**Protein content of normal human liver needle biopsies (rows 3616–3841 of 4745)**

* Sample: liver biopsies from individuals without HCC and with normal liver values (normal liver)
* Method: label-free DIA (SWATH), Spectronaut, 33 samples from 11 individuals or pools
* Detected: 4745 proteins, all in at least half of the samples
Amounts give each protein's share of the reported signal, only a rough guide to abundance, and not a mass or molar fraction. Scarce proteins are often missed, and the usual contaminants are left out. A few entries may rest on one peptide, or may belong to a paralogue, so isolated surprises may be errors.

* SLAIN2, SLAIN motif-containing protein 2 [13 ppm, seen in 31 of 33]
* AMPD3, AMP deaminase 3 [13 ppm, seen in 17 of 33]
* WDR91, WD repeat-containing protein 91 [13 ppm]
* CASP6, Caspase-6 [13 ppm]
* ARHGEF12, Rho guanine nucleotide exchange factor 12 [13 ppm]
* YIPF4, Protein YIPF4 [13 ppm, seen in 25 of 33]
* DNMT1, DNA (cytosine-5)-methyltransferase 1 [13 ppm, seen in 20 of 33]
* TMEM106B, Transmembrane protein 106B [13 ppm, seen in 30 of 33]
* MYO6, Unconventional myosin-VI [13 ppm, seen in 32 of 33]
* OXNAD1, Oxidoreductase NAD-binding domain-containing protein 1 [13 ppm, seen in 31 of 33]
* FAF1, FAS-associated factor 1 [13 ppm, seen in 30 of 33]
* SERPINA4, Kallistatin [13 ppm]
* STK24, Serine/threonine-protein kinase 24 [13 ppm]
* WDR82, WD repeat-containing protein 82 [13 ppm, seen in 30 of 33]
* SLC35F6, Solute carrier family 35 member F6 [13 ppm, seen in 29 of 33]
* GOLIM4, Golgi integral membrane protein 4 [13 ppm]
* BSDC1, BSD domain-containing protein 1 [13 ppm]
* SRRM1, Serine/arginine repetitive matrix protein 1 [13 ppm]
* TTC1, Tetratricopeptide repeat protein 1 [13 ppm]
* C11orf52, Uncharacterized protein C11orf52 [13 ppm]
* BZW2, eIF5-mimic protein 1 [13 ppm]
* DLGAP4, Disks large-associated protein 4 [13 ppm, seen in 27 of 33]
* OSBPL10, Oxysterol-binding protein-related protein 10 [13 ppm]
* NUP35, Nucleoporin NUP35 [13 ppm]
* MRPL45, Large ribosomal subunit protein mL45 [13 ppm, seen in 27 of 33]
* DDX21, Nucleolar RNA helicase 2 [13 ppm]
* USE1, Vesicle transport protein USE1 [13 ppm, seen in 32 of 33]
* CES3, Carboxylesterase 3 [13 ppm, seen in 24 of 33]
* TMEM258, Dolichyl-diphosphooligosaccharide--protein glycosyltransferase subunit TMEM258 [13 ppm, seen in 20 of 33]
* PI4K2A, Phosphatidylinositol 4-kinase type 2-alpha [13 ppm, seen in 26 of 33]
* ARFIP1, Arfaptin-1 [13 ppm, seen in 32 of 33]
* MST1, Hepatocyte growth factor-like protein [13 ppm, seen in 32 of 33]
* RABL6, Rab-like protein 6 [13 ppm, seen in 30 of 33]
* FAM234A, Protein FAM234A [13 ppm, seen in 21 of 33]
* COMMD9, COMM domain-containing protein 9 [13 ppm]
* DGAT1, Diacylglycerol O-acyltransferase 1 [13 ppm, seen in 27 of 33]
* STMN1, Stathmin [13 ppm]
* DKC1, H/ACA ribonucleoprotein complex subunit DKC1 [13 ppm]
* PNN, Pinin [13 ppm]
* ITGAX, Integrin alpha-X [13 ppm, seen in 27 of 33]
* FAM210B, Protein FAM210B, mitochondrial [13 ppm, seen in 32 of 33]
* CDC42BPB, Serine/threonine-protein kinase MRCK beta [13 ppm]
* MYO1E, Unconventional myosin-Ie [13 ppm]
* HK1, Hexokinase-1 [13 ppm]
* PTPRF, Receptor-type tyrosine-protein phosphatase F [13 ppm]
* RBPMS, RNA-binding protein with multiple splicing [13 ppm, seen in 31 of 33]
* ELAC2, Zinc phosphodiesterase ELAC protein 2 [13 ppm]
* MRPL44, Large ribosomal subunit protein mL44 [13 ppm]
* PLPP6, Polyisoprenoid diphosphate/phosphate phosphohydrolase PLPP6 [13 ppm, seen in 24 of 33]
* RP2, Protein XRP2 [13 ppm]
* NIBAN2, Protein Niban 2 [13 ppm]
* MRPL41, Large ribosomal subunit protein mL41 [13 ppm, seen in 27 of 33]
* TM9SF4, Transmembrane 9 superfamily member 4 [13 ppm, seen in 27 of 33]
* SULF2, Extracellular sulfatase Sulf-2 [13 ppm, seen in 24 of 33]
* NUP88, Nuclear pore complex protein Nup88 [13 ppm, seen in 32 of 33]
* TDO2, Tryptophan 2,3-dioxygenase [13 ppm]
* LSP1, Lymphocyte-specific protein 1 [13 ppm, seen in 30 of 33]
* PLEKHA7, Pleckstrin homology domain-containing family A member 7 [13 ppm]
* ASCC3, Activating signal cointegrator 1 complex subunit 3 [13 ppm, seen in 18 of 33]
* HIKESHI, Protein Hikeshi [13 ppm, seen in 31 of 33]
* G6PD, Glucose-6-phosphate 1-dehydrogenase [13 ppm]
* IRF6, Interferon regulatory factor 6 [13 ppm]
* PIGK, GPI-anchor transamidase [13 ppm, seen in 29 of 33]
* ABCF2, ATP-binding cassette sub-family F member 2 [13 ppm, seen in 24 of 33]
* WASL, Actin nucleation-promoting factor WASL [13 ppm]
* MYO7A, Unconventional myosin-VIIa [13 ppm, seen in 28 of 33]
* UBE3A, Ubiquitin-protein ligase E3A [13 ppm]
* ARFGEF1, Brefeldin A-inhibited guanine nucleotide-exchange protein 1 [13 ppm, seen in 32 of 33]
* SMLR1, Small leucine-rich protein 1 [13 ppm, seen in 20 of 33]
* NOP2, 28S rRNA (cytosine(4447)-C(5))-methyltransferase [13 ppm]
* RPS6KB2, Ribosomal protein S6 kinase beta-2 [13 ppm, seen in 24 of 33]
* GAPVD1, GTPase-activating protein and VPS9 domain-containing protein 1 [13 ppm, seen in 28 of 33]
* FHIP2A, FHF complex subunit HOOK interacting protein 2A [13 ppm]
* OARD1, ADP-ribose glycohydrolase OARD1 [13 ppm, seen in 32 of 33]
* CPSF1, Cleavage and polyadenylation specificity factor subunit 1 [13 ppm, seen in 32 of 33]
* USP39, Ubiquitin carboxyl-terminal hydrolase 39 [13 ppm, seen in 26 of 33]
* SEPTIN1, Septin-1 [13 ppm, seen in 26 of 33]
* CHD4, Chromodomain-helicase-DNA-binding protein 4 [13 ppm]
* CUTC, Copper homeostasis protein cutC homolog [13 ppm, seen in 25 of 33]
* HPN, Serine protease hepsin [13 ppm]
* ANXA3, Annexin A3 [13 ppm, seen in 29 of 33]
* C7, Complement component C7 [13 ppm]
* OGT, UDP-N-acetylglucosamine--peptide N-acetylglucosaminyltransferase 110 kDa subunit [13 ppm]
* RBM19, Probable RNA-binding protein 19 [13 ppm, seen in 26 of 33]
* YAP1, Transcriptional coactivator YAP1 [13 ppm, seen in 23 of 33]
* RPS6KA3, Ribosomal protein S6 kinase alpha-3 [13 ppm]
* MOCS3, Adenylyltransferase and sulfurtransferase MOCS3 [13 ppm, seen in 26 of 33]
* COMMD4, COMM domain-containing protein 4 [13 ppm]
* NUDT16L1, Tudor-interacting repair regulator protein [13 ppm]
* ARHGEF6, Rho guanine nucleotide exchange factor 6 [13 ppm, seen in 31 of 33]
* MGAT2, Alpha-1,6-mannosyl-glycoprotein 2-beta-N-acetylglucosaminyltransferase [13 ppm, seen in 21 of 33]
* MTOR, Serine/threonine-protein kinase mTOR [13 ppm, seen in 31 of 33]
* ATG4A, Cysteine protease ATG4A [13 ppm, seen in 27 of 33]
* PSIP1, PC4 and SFRS1-interacting protein [13 ppm]
* PLRG1, Pleiotropic regulator 1 [13 ppm, seen in 27 of 33]
* ZNF326, DBIRD complex subunit ZNF326 [12 ppm]
* WASF2, Actin-binding protein WASF2 [12 ppm]
* HSBP1, Heat shock factor-binding protein 1 [12 ppm, seen in 27 of 33]
* ARHGEF1, Rho guanine nucleotide exchange factor 1 [12 ppm]
* MNDA, Myeloid cell nuclear differentiation antigen [12 ppm, seen in 32 of 33]
* RBM12, RNA-binding protein 12 [12 ppm, seen in 31 of 33]
* PTPMT1, Phosphatidylglycerophosphatase and protein-tyrosine phosphatase 1 [12 ppm, seen in 28 of 33]
* FXR1, RNA-binding protein FXR1 [12 ppm, seen in 31 of 33]
* IQSEC1, IQ motif and SEC7 domain-containing protein 1 [12 ppm, seen in 31 of 33]
* KAT8, Histone acetyltransferase KAT8 [12 ppm, seen in 18 of 33]
* EVL, Ena/VASP-like protein [12 ppm, seen in 32 of 33]
* NDUFV3, NADH dehydrogenase [ubiquinone] flavoprotein 3, mitochondrial [12 ppm, seen in 30 of 33]
* AARS2, Alanine--tRNA ligase, mitochondrial [12 ppm]
* S100A12, Protein S100-A12 [12 ppm, seen in 24 of 33]
* FAS, Tumor necrosis factor receptor superfamily member 6 [12 ppm]
* INHBC, Inhibin beta C chain [12 ppm, seen in 31 of 33]
* ACSL4, Long-chain-fatty-acid--CoA ligase 4 [12 ppm, seen in 28 of 33]
* VPS45, Vacuolar protein sorting-associated protein 45 [12 ppm]
* CDC42EP4, Cdc42 effector protein 4 [12 ppm, seen in 22 of 33]
* LYRM4, LYR motif-containing protein 4 [12 ppm, seen in 20 of 33]
* PELO, Protein pelota homolog [12 ppm]
* ITIH3, Inter-alpha-trypsin inhibitor heavy chain H3 [12 ppm]
* STAU2, Double-stranded RNA-binding protein Staufen homolog 2 [12 ppm, seen in 31 of 33]
* EIF2B3, Translation initiation factor eIF2B subunit gamma [12 ppm]
* ATXN10, Ataxin-10 [12 ppm]
* ARHGAP17, Rho GTPase-activating protein 17 [12 ppm, seen in 29 of 33]
* COMMD5, COMM domain-containing protein 5 [12 ppm]
* EDC4, Enhancer of mRNA-decapping protein 4 [12 ppm]
* PBXIP1, Pre-B-cell leukemia transcription factor-interacting protein 1 [12 ppm, seen in 32 of 33]
* TGFB1I1, Transforming growth factor beta-1-induced transcript 1 protein [12 ppm]
* TRIM21, E3 ubiquitin-protein ligase TRIM21 [12 ppm]
* RNPS1, RNA-binding protein with serine-rich domain 1 [12 ppm, seen in 18 of 33]
* ISYNA1, Inositol-3-phosphate synthase 1 [12 ppm, seen in 30 of 33]
* EXOC8, Exocyst complex component 8 [12 ppm]
* LPIN2, Phosphatidate phosphatase LPIN2 [12 ppm, seen in 29 of 33]
* DNAJC10, DnaJ homolog subfamily C member 10 [12 ppm, seen in 20 of 33]
* LAMA5, Laminin subunit alpha-5 [12 ppm]
* PTK2, Focal adhesion kinase 1 [12 ppm, seen in 30 of 33]
* GLTP, Glycolipid transfer protein [12 ppm, seen in 32 of 33]
* LXN, Latexin [12 ppm, seen in 32 of 33]
* CTPS2, CTP synthase 2 [12 ppm]
* LYN, Tyrosine-protein kinase Lyn [12 ppm, seen in 25 of 33]
* ABI1, Abl interactor 1 [12 ppm, seen in 32 of 33]
* HTT, Huntingtin [12 ppm, seen in 32 of 33]
* PRRC2C, Protein PRRC2C [12 ppm]
* TMEM63A, Mechanosensitive cation channel TMEM63A [12 ppm, seen in 31 of 33]
* DDO, D-aspartate oxidase [12 ppm, seen in 25 of 33]
* BRIX1, Ribosome biogenesis protein BRX1 homolog [12 ppm]
* NPEPL1, Probable aminopeptidase NPEPL1 [12 ppm, seen in 30 of 33]
* PRPF31, U4/U6 small nuclear ribonucleoprotein Prp31 [12 ppm]
* SKIC3, Superkiller complex protein 3 [12 ppm]
* GMPS, GMP synthase [glutamine-hydrolyzing] [12 ppm]
* CNOT1, CCR4-NOT transcription complex subunit 1 [12 ppm, seen in 32 of 33]
* ACTL6A, Actin-like protein 6A [12 ppm, seen in 25 of 33]
* ABLIM1, Actin-binding LIM protein 1 [12 ppm]
* AGO1, Protein argonaute-1 [12 ppm]
* ZC3H14, Zinc finger CCCH domain-containing protein 14 [12 ppm, seen in 31 of 33]
* NCOA5, Nuclear receptor coactivator 5 [12 ppm, seen in 28 of 33]
* OMA1, Metalloendopeptidase OMA1, mitochondrial [12 ppm]
* CASKIN2, Caskin-2 [12 ppm, seen in 26 of 33]
* RNASE3, Eosinophil cationic protein [12 ppm, seen in 21 of 33]
* CREB1, Cyclic AMP-responsive element-binding protein 1 [12 ppm, seen in 29 of 33]
* VPS35L, VPS35 endosomal protein-sorting factor-like [12 ppm]
* RABIF, Guanine nucleotide exchange factor MSS4 [12 ppm, seen in 21 of 33]
* DNM3, Dynamin-3 [12 ppm, seen in 24 of 33]
* GOLGA2, Golgin subfamily A member 2 [12 ppm]
* ALG8, Dolichyl pyrophosphate Glc1Man9GlcNAc2 alpha-1,3-glucosyltransferase [12 ppm, seen in 26 of 33]
* CYFIP2, Cytoplasmic FMR1-interacting protein 2 [12 ppm, seen in 32 of 33]
* TFRC, Transferrin receptor protein 1 [12 ppm, seen in 30 of 33]
* MYCBP, c-Myc-binding protein [12 ppm]
* DAP3, Small ribosomal subunit protein mS29 [12 ppm, seen in 30 of 33]
* COMMD7, COMM domain-containing protein 7 [12 ppm, seen in 30 of 33]
* DENND10, DENN domain-containing protein 10 [12 ppm, seen in 30 of 33]
* VAMP5, Vesicle-associated membrane protein 5 [12 ppm, seen in 27 of 33]
* SMARCD2, SWI/SNF-related matrix-associated actin-dependent regulator of chromatin subfamily D member 2 [12 ppm, seen in 32 of 33]
* OSBPL9, Oxysterol-binding protein-related protein 9 [12 ppm, seen in 31 of 33]
* SEPTIN8, Septin-8 [12 ppm]
* TSC22D1, TSC22 domain family protein 1 [12 ppm, seen in 22 of 33]
* NUBP1, Cytosolic Fe-S cluster assembly factor NUBP1 [12 ppm]
* SLC4A4, Electrogenic sodium bicarbonate cotransporter 1 [12 ppm, seen in 25 of 33]
* MTMR12, Myotubularin-related protein 12 [12 ppm, seen in 30 of 33]
* HEATR1, HEAT repeat-containing protein 1 [12 ppm, seen in 29 of 33]
* ARL2BP, ADP-ribosylation factor-like protein 2-binding protein [12 ppm, seen in 19 of 33]
* PALS1, Protein PALS1 [12 ppm, seen in 30 of 33]
* RARRES2, Retinoic acid receptor responder protein 2 [12 ppm]
* GIT2, ARF GTPase-activating protein GIT2 [12 ppm, seen in 30 of 33]
* TBXAS1, Thromboxane-A synthase [12 ppm, seen in 30 of 33]
* TRAPPC8, Trafficking protein particle complex subunit 8 [12 ppm, seen in 26 of 33]
* SUPT5H, Transcription elongation factor SPT5 [12 ppm, seen in 30 of 33]
* APIP, Methylthioribulose-1-phosphate dehydratase [12 ppm, seen in 31 of 33]
* IGLV3-25, Immunoglobulin lambda variable 3-25 [12 ppm, seen in 17 of 33]
* CNN1, Calponin-1 [12 ppm, seen in 24 of 33]
* SPAG7, Sperm-associated antigen 7 [12 ppm, seen in 26 of 33]
* VPS51, Vacuolar protein sorting-associated protein 51 homolog [12 ppm]
* TIMMDC1, Complex I assembly factor TIMMDC1, mitochondrial [12 ppm]
* CDH5, Cadherin-5 [12 ppm, seen in 28 of 33]
* IPO7, Importin-7 [12 ppm]
* VBP1, Prefoldin subunit 3 [12 ppm]
* KBTBD11, Kelch repeat and BTB domain-containing protein 11 [12 ppm, seen in 26 of 33]
* RBM10, RNA-binding protein 10 [12 ppm]
* CHORDC1, Cysteine and histidine-rich domain-containing protein 1 [12 ppm, seen in 31 of 33]
* PROS1, Vitamin K-dependent protein S [12 ppm]
* ANO6, Anoctamin-6 [12 ppm, seen in 32 of 33]
* OIT3, Oncoprotein-induced transcript 3 protein [12 ppm, seen in 28 of 33]
* STX18, Syntaxin-18 [12 ppm]
* LGALS8, Galectin-8 [12 ppm, seen in 30 of 33]
* CLIP1, CAP-Gly domain-containing linker protein 1 [12 ppm]
* RNASE6, Ribonuclease K6 [12 ppm, seen in 29 of 33]
* PFDN1, Prefoldin subunit 1 [12 ppm, seen in 32 of 33]
* PDE4DIP, Myomegalin [12 ppm, seen in 26 of 33]
* IFI35, Interferon-induced 35 kDa protein [12 ppm]
* TOMM5, Mitochondrial import receptor subunit TOM5 homolog [12 ppm]
* MAPRE2, Microtubule-associated protein RP/EB family member 2 [12 ppm]
* COMMD1, COMM domain-containing protein 1 [12 ppm, seen in 32 of 33]
* RBM17, Splicing factor 45 [12 ppm, seen in 32 of 33]
* EHBP1L1, EH domain-binding protein 1-like protein 1 [12 ppm, seen in 25 of 33]
* GBF1, Golgi-specific brefeldin A-resistance guanine nucleotide exchange factor 1 [12 ppm]
* PDZD11, PDZ domain-containing protein 11 [11 ppm, seen in 27 of 33]
* BLOC1S2, Biogenesis of lysosome-related organelles complex 1 subunit 2 [11 ppm, seen in 24 of 33]
* MFF, Mitochondrial fission factor [11 ppm]
* NRDC, Nardilysin [11 ppm, seen in 31 of 33]
* CTNNBL1, Beta-catenin-like protein 1 [11 ppm, seen in 32 of 33]
* EXOSC4, Exosome complex component RRP41 [11 ppm, seen in 26 of 33]
* IGLV3-21, Immunoglobulin lambda variable 3-21 [11 ppm, seen in 18 of 33]
* NUDT2, Bis(5'-nucleosyl)-tetraphosphatase [asymmetrical] [11 ppm, seen in 30 of 33]
* MRPL18, Large ribosomal subunit protein uL18m [11 ppm, seen in 22 of 33]
* DNAJA4, DnaJ homolog subfamily A member 4 [11 ppm, seen in 19 of 33]
* MCRIP2, MAPK regulated corepressor interacting protein 2 [11 ppm, seen in 32 of 33]
* ITPK1, Inositol-tetrakisphosphate 1-kinase [11 ppm, seen in 26 of 33]
* CRELD1, Protein disulfide isomerase CRELD1 [11 ppm, seen in 29 of 33]
* TJP3, Tight junction protein ZO-3 [11 ppm]